**Mus musculus Rbbp4 – Histone-binding protein RBBP4 (entries 1 to 213 of 426)**

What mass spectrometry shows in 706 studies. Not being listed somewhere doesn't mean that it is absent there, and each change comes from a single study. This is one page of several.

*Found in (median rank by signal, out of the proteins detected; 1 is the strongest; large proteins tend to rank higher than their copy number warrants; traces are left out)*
spermatocytes [no. 110 of 7000 (1 study)]
retinal progenitor cells [no. 110 of 4700 (1 study)]
neocortex [no. 140 of 5100 (1 study)]
CGR8 cells [no. 150 of 6000 (1 study)]
orthotopic ovarian tumor [no. 77 of 930 (1 study)]
AML cells [no. 190 of 5600 (1 study)]
MII oocytes [no. 190 of 5200 (2 studies, 150 to 220)]
spinal cord macrophages [no. 260 of 8400 (1 study)]
late 1-cell embryo [no. 210 of 5200 (2 studies, 170 to 260)]
activated T cells [no. 140 of 2300 (1 study)]
embryonic cerebral cortex [no. 250 of 6200 (2 studies, 110 to 390)]
cortical cultures (Mus musculus with Human alphaherpesvirus 1) [no. 220 of 4100 (1 study)]
neural progenitor cells [no. 170 of 2400 (3 studies, 160 to 220)]
cortical cultures [no. 230 of 4200 (1 study)]
pancreatic epithelial cells [no. 270 of 5400 (1 study)]
Ba/F3 cells [no. 260 of 4900 (3 studies, 240 to 380)]
tail tendon [no. 180 of 2300 (1 study)]
hepatoma cells [no. 360 of 8600 (1 study)]
hematopoietic progenitor cells [no. 330 of 6600 (1 study)]
bone marrow pro/pre-B cells [no. 260 of 4200 (1 study)]
pluripotent stem cells [no. 350 of 7000 (1 study)]
Hoxb8 progenitor cells [no. 290 of 4800 (1 study)]
spleen B cells [no. 320 of 5900 (2 studies, 210 to 430)]
embryo [no. 320 of 5400 (2 studies, 170 to 470)]
embryonic stem cells [no. 300 of 4900 (25 studies, middle half 250 to 500)]
T cells [no. 320 of 5100 (4 studies, 190 to 970)]
cytotoxic T cells [no. 370 of 6600 (5 studies, 310 to 760)]
neural stem cells [no. 270 of 3600 (4 studies, 140 to 650)]
head [no. 350 of 5800 (1 study)]
thymus [no. 420 of 7800 (3 studies, 200 to 720)]
CD4+ T cells [no. 370 of 6100 (9 studies, middle half 280 to 1300)]
small cell lung cancer cells [no. 380 of 5700 (1 study)]
lung tumor [no. 360 of 5000 (2 studies, 290 to 420)]
IMG microglial cells [no. 450 of 7700 (2 studies, 380 to 520)]
glomerular endothelial cells [no. 330 of 4000 (1 study)]
late 2-cell embryo [no. 380 of 5200 (2 studies, 310 to 450)]
round spermatids [no. 410 of 6100 (2 studies, 250 to 570)]
LSK hematopoietic stem and progenitor cells [no. 210 of 1500 (1 study)]
NCU10K cells [no. 320 of 3600 (1 study)]
neuroblastoma tumor [no. 480 of 8200 (2 studies, 430 to 540)]
gastruloids [no. 380 of 5000 (1 study)]
blood progenitor cells [no. 490 of 8300 (1 study)]
naive CD8+ T cells [no. 380 of 4700 (2 studies, 310 to 440)]
RIL-175 cells [no. 240 of 1900 (1 study)]
activated B cells [no. 490 of 7800 (2 studies, 360 to 620)]
kidney medullary cells [no. 360 of 4200 (1 study)]
mIMCD-3 cells [no. 400 of 5100 (2 studies, 250 to 560)]
CD8+ T cells [no. 440 of 6100 (14 studies, middle half 310 to 740)]
lung adenocarcinoma cells [no. 420 of 5500 (1 study)]
kidney glomerulus [no. 540 of 8800 (1 study)]
pre-B cells [no. 320 of 3000 (2 studies, 120 to 520)]
spleen T cells [no. 340 of 3300 (1 study)]
B cells [no. 470 of 6000 (3 studies, 350 to 2200)]
lineage-negative bone marrow cells [no. 390 of 4000 (1 study)]
splenic CD4+ T cells [no. 260 of 1700 (1 study)]
cortical GFP-negative cells [no. 400 of 3900 (2 studies, 300 to 500)]
cancer-associated fibroblasts [no. 480 of 5500 (1 study)]
cardiac outflow tract [no. 510 of 6200 (1 study)]
bone marrow monocytes [no. 420 of 4100 (1 study)]
microglia [no. 500 of 5600 (10 studies, middle half 260 to 580)]
γδT17 cells [no. 520 of 6100 (1 study)]
cerebral microvessels [no. 320 of 2300 (1 study)]
dentate gyrus granule cell layer [no. 410 of 3700 (1 study)]
natural killer cells [no. 460 of 4600 (2 studies, 260 to 660)]
leukemia stem cells [no. 550 of 6100 (2 studies, 240 to 850)]
mammary tumor cells [no. 370 of 2700 (1 study)]
iKras PDAC cells [no. 530 of 5100 (1 study)]
marginal zone B cells [no. 520 of 4900 (1 study)]
splenic marginal zone B cells [no. 530 of 4900 (1 study)]
bone marrow neutrophils [no. 480 of 4000 (3 studies, 430 to 980)]
preMegE bone marrow progenitors [no. 500 of 4200 (1 study)]
MutuDC cells [no. 630 of 6400 (1 study)]
mast cells [no. 640 of 6600 (1 study)]
cortical thymic epithelial cells [no. 430 of 2900 (1 study)]
preCFU-E bone marrow progenitors [no. 530 of 4400 (1 study)]
posterior presomitic mesoderm [no. 690 of 7400 (1 study)]
mesangial cells [no. 470 of 3500 (1 study)]
retina [no. 540 of 4400 (13 studies, middle half 440 to 800)]
podocytes [no. 610 of 5500 (2 studies, 590 to 630)]
activated splenocytes [no. 590 of 5000 (1 study)]
testis [no. 580 of 4800 (10 studies, middle half 380 to 900)]
renal proximal tubule cells [no. 390 of 2000 (1 study)]
liver endothelial cells [no. 560 of 4100 (1 study)]
pancreatic cancer cells [no. 740 of 7100 (1 study)]
astrocytes [no. 740 of 6800 (2 studies, 650 to 820)]
cochlea [no. 330 of 1300 (1 study)]
pancreatic cancer organoids [no. 660 of 5100 (1 study)]
colon (Mus musculus with Citrobacter rodentium) [no. 640 of 4700 (1 study)]
NIH-3T3 cells [no. 600 of 4300 (9 studies, middle half 480 to 920)]
bone marrow [no. 480 of 2600 (5 studies, 160 to 1200)]
blastocyst [no. 620 of 4300 (4 studies, 290 to 1100)]
Th2 cells [no. 800 of 7200 (2 studies, 670 to 930)]
seminal vesicle [no. 230 of 560 (1 study)]
kidney abscess (Mus musculus with Staphylococcus aureus) [no. 440 of 2100 (1 study)]
intestinal dendritic cells [no. 230 of 580 (1 study)]
tenocytes [no. 770 of 6200 (1 study)]
T-cell blasts [no. 630 of 4100 (1 study)]
cortical projection neurons [no. 380 of 1400 (1 study)]
anterior presomitic mesoderm [no. 860 of 7500 (1 study)]
immortalized bone marrow-derived macrophages [no. 630 of 3900 (4 studies, 350 to 870)]
Neuro-2a cells [no. 720 of 5200 (4 studies, 390 to 1100)]
Hoxb8-derived neutrophils [no. 630 of 3900 (1 study)]
hematopoietic stem cells [no. 400 of 1500 (3 studies, 180 to 2400)]
back skin [no. 620 of 3600 (1 study)]
C2C12 myoblasts [no. 430 of 1700 (1 study)]
AML12 cells [no. 650 of 3900 (2 studies, 550 to 760)]
spleen [no. 830 of 6100 (13 studies, middle half 590 to 1300)]
Hoxb8-FL cells [no. 540 of 2600 (1 study)]
Paneth cells [no. 720 of 4600 (1 study)]
glomeruli [no. 1100 of 9700 (1 study)]
BV-2 cells [no. 840 of 6000 (5 studies, 380 to 1200)]
tendon [no. 650 of 3600 (1 study)]
macrophages [no. 800 of 5500 (2 studies, 300 to 1300)]
intestinal epithelial cells [no. 920 of 7300 (1 study)]
embryonic fibroblasts [no. 730 of 4500 (24 studies, middle half 570 to 1100)]
somites [no. 970 of 7500 (1 study)]
peritoneal macrophages [no. 930 of 6800 (1 study)]
synovial fluid cells [no. 630 of 3100 (1 study)]
ML-1 cells [no. 950 of 7000 (1 study)]
bone marrow stromal cells [no. 320 of 800 (1 study)]
naive CD4+ T cells [no. 640 of 3100 (3 studies, 440 to 1100)]
rod photoreceptors [no. 380 of 1100 (1 study)]
spermatogonia [no. 900 of 5900 (2 studies, 190 to 1600)]
primary myoblasts [no. 830 of 5000 (2 studies, 220 to 1400)]
splenic red pulp macrophages [no. 950 of 6400 (1 study)]
peritoneal mast cells [no. 820 of 4700 (1 study)]
neural retina [no. 940 of 6200 (2 studies, 600 to 1300)]
Th17 cells [no. 660 of 3100 (1 study)]
Paneth cells (Mus musculus with Salmonella enterica) [no. 820 of 4600 (1 study)]
cecum [no. 790 of 4200 (1 study)]
morula [no. 800 of 4300 (2 studies, 440 to 1200)]
MPC3 cells [no. 620 of 2500 (1 study)]
C2C12 cells [no. 970 of 6100 (2 studies)]
RAW264.7 cells [no. 660 of 2800 (5 studies, 380 to 1500)]
hepatocellular carcinoma tumor [no. 420 of 1100 (1 study)]
pancreatic islets [no. 950 of 5500 (5 studies, 880 to 2000)]
cerebellum [no. 960 of 5500 (7 studies, 290 to 2500)]
forepaw [no. 760 of 3500 (1 study)]
hippocampal CA pyramidal cell layer [no. 800 of 3800 (1 study)]
3T3-L1 adipocytes [no. 710 of 3000 (1 study)]
LM3 cells [no. 990 of 5800 (1 study)]
E0771 cells [no. 1000 of 6000 (1 study)]
cultured microglia [no. 1100 of 7000 (1 study)]
heart endothelial cells [no. 380 of 820 (1 study)]
preosteoclasts [no. 1000 of 5600 (1 study)]
Pfa1 embryonic fibroblasts [no. 590 of 1900 (1 study)]
circle of Willis [no. 860 of 4000 (1 study)]
fetal liver HSPCs [no. 830 of 3800 (1 study)]
blood myeloid cells [no. 1100 of 6000 (1 study)]
colon tuft cells [no. 390 of 830 (1 study)]
Pfa1 cells [no. 870 of 4100 (1 study)]
bEnd.3 cells [no. 1000 of 5300 (2 studies, 560 to 1500)]
Hepa 1-6 cells [no. 1100 of 6100 (2 studies, 760 to 1400)]
brain endothelial cells [no. 780 of 3100 (6 studies, 320 to 1500)]
cortical neurons [no. 1000 of 5200 (8 studies, middle half 660 to 1300)]
KP-1 cells [no. 860 of 3600 (1 study)]
hippocampal graft (Homo sapiens with Mus musculus) [no. 1300 of 7600 (1 study)]
lung endothelial cells [no. 430 of 900 (1 study)]
peritoneal exudate cells [no. 1000 of 4700 (1 study)]
nucleus pulposus [no. 960 of 4300 (1 study)]
EpH4 cells [no. 630 of 1800 (1 study)]
KPK cells [no. 900 of 3700 (1 study)]
skeletal muscle endothelial cells [no. 420 of 810 (1 study)]
mini-oocytes [no. 1200 of 6000 (1 study)]
GT1-7 cells [no. 920 of 3700 (1 study)]
cortical neurons (Mus musculus with West Nile virus) [no. 1100 of 4800 (1 study)]
CLU177 cells [no. 980 of 4100 (1 study)]
colon crypt stem cells [no. 610 of 1600 (1 study)]
cecal submucosal edema [no. 700 of 2100 (1 study)]
intestinal organoids [no. 1000 of 4600 (3 studies, 510 to 1200)]
hepatocytes [no. 1300 of 6600 (3 studies, 1000 to 4200)]
glomerulus [no. 1000 of 4100 (4 studies, 780 to 1300)]
colon absorptive progenitor cells [no. 650 of 1600 (1 study)]
lung tumor-derived cells [no. 680 of 1800 (1 study)]
CT26 cells [no. 740 of 2100 (1 study)]
ovary [no. 1400 of 6900 (2 studies, 1000 to 1700)]
Hoxb8-derived macrophages [no. 1200 of 5100 (2 studies, 1000 to 1300)]
ileum [no. 650 of 1600 (3 studies, 580 to 1600)]
lens [no. 930 of 3100 (2 studies, 700 to 1200)]
pericytes [no. 1200 of 5000 (1 study)]
colon [no. 980 of 3400 (11 studies, middle half 790 to 1300)]
MIN6 cells [no. 1300 of 5600 (2 studies, 820 to 1700)]
bone marrow-derived macrophages [no. 1000 of 3600 (11 studies, middle half 870 to 1600)]
thoracic aorta [no. 1500 of 7900 (1 study)]
quadriceps muscle [no. 1100 of 4200 (2 studies, 630 to 1600)]
abscess interface (Mus musculus with Staphylococcus aureus) [no. 800 of 2200 (1 study)]
oocytes [no. 1000 of 3600 (4 studies, 530 to 1800)]
lung [no. 1200 of 5000 (19 studies, middle half 740 to 1500)]
superior mesenteric artery [no. 860 of 2400 (1 study)]
intestine [no. 1400 of 6000 (4 studies, 900 to 2500)]
trachea [no. 640 of 1300 (1 study)]
muscle satellite cells [no. 940 of 2700 (1 study)]
monocytic MDSCs [no. 780 of 1900 (1 study)]
fibroblasts [no. 1400 of 6400 (2 studies, 440 to 2500)]
immortalized macrophages [no. 1100 of 3400 (2 studies, 1000 to 1100)]
liver-recruited macrophages [no. 1200 of 4600 (1 study)]
MH22a cells [no. 1400 of 6300 (1 study)]
calvarial osteoblasts [no. 1300 of 4800 (1 study)]
activated CD4+ T cells [no. 1300 of 4800 (1 study)]
muscle [no. 1100 of 3500 (1 study)]
osteoclasts [no. 1100 of 3400 (1 study)]
lymph node T cells [no. 1600 of 7000 (1 study)]
primary neurons [no. 1800 of 9200 (1 study)]
embryo head [no. 1600 of 7400 (1 study)]
colon secretory progenitor cells [no. 640 of 1100 (1 study)]
granulosa cells [no. 1100 of 3200 (1 study)]
aorta [no. 1200 of 3600 (5 studies, 1000 to 2800)]
muscle-tendon junction [no. 1100 of 3400 (1 study)]
skin [no. 1000 of 2600 (4 studies, 580 to 1200)]
bone marrow-derived dendritic cells [no. 1100 of 2900 (2 studies, 570 to 1500)]
small intestine [no. 1500 of 6000 (2 studies, 1400 to 1700)]
lymph node fibroblastic reticular cells [no. 1000 of 2800 (1 study)]
jejunum [no. 1600 of 6700 (2 studies, 1500 to 1800)]